Title: PF3D7_0907600 – Translation initiation factor SUI1, putative in Plasmodium falciparum

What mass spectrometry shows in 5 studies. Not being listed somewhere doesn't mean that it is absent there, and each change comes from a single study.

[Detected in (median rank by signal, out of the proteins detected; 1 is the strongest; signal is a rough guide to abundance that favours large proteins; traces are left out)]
cultured cells	no. 640 of 3800 (2 studies, 600 to 680)
asexual blood stage (Plasmodium falciparum with Homo sapiens)	no. 1400 of 5900 (1 study)
stage V gametocytes	no. 1200 of 2300 (1 study)
cultured cells (Plasmodium falciparum with Homo sapiens)	no. 1500 of 2600 (1 study)
gametocytes	no. 2500 of 4300 (1 study)